## gpx4a, Glutathione peroxidase, Danio rerio

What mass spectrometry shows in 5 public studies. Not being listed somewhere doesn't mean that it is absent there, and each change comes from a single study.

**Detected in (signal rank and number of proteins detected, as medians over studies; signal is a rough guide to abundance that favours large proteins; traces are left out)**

- atrium: #1200 of 5300 (1 study)
- ventricle: #1600 of 5000 (1 study)
- embryo: #2000 of 7700 (1 study)
- liver: #2100 of 5200 (1 study)
- sperm: #2100 of 4700 (1 study)
- larval trunk: #2700 of 6800 (1 study)